Phosphatidylinositol-glycan-specific phospholipase D (Gpld1), Rattus norvegicus

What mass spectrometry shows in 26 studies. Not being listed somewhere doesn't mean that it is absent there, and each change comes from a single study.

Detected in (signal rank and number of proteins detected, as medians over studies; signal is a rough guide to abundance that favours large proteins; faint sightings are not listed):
blood plasma: #76 of 230 (3 studies, 63 to 120)
saliva: #230 of 360 (1 study)
cerebrospinal fluid: #480 of 990 (1 study)
blood: #660 of 1400 (1 study)
spinal cord: #2000 of 6200 (3 studies, 1900 to 3700)
right atrium: #2000 of 5700 (1 study)
left atrium: #2000 of 5600 (1 study)
right ventricle: #2200 of 5300 (1 study)
left ventricle: #2300 of 5400 (1 study)
spleen: #1700 of 2600 (1 study)
heart left ventricle: #2000 of 3600 (2 studies, 1400 to 2600)
liver: #1900 of 3300 (3 studies, 640 to 3200)
heart: #2500 of 4600 (5 studies, 1300 to 3900)
lung: #3500 of 7600 (2 studies, 2700 to 4300)
neurointermediate lobe of pituitary: #4200 of 7800 (1 study)
heart primordium: #5000 of 7200 (1 study)
hippocampus: #6100 of 8900 (2 studies, 5500 to 6700)

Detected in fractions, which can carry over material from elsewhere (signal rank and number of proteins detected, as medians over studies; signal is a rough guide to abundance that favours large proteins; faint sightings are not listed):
liver, microsomes: #1300 of 5400 (1 study)

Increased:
hearts of young Sprague-Dawley rats, males and females pooled | doxorubicin vs saline | 1.8-fold (n=6)
lung tissue of rats | 3 h after oleic acid vs before treatment | 5.1-fold (n=3)
lung tissue of rats | 6 h after oleic acid vs before treatment | 4.3-fold (n=3)
lung tissue of rats | 24 h after oleic acid vs before treatment | 2.3-fold (n=3)

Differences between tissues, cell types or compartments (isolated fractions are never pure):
Rattus norvegicus | lung vs kidney | 3.5-fold higher (n=4)